== Chlamydomonas reinhardtii DRC1 – Dynein regulatory complex protein 1 ==

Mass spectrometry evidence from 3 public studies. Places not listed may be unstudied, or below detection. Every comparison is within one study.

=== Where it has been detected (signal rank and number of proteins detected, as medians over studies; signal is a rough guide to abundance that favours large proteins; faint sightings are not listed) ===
• cultured cells  no. 3000 of 7100 (1 study)

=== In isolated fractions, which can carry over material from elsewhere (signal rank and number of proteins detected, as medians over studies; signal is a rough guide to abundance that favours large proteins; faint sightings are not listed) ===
• cultured cells, cilia  no. 140 of 820 (1 study)
• cilia  no. 240 of 940 (1 study)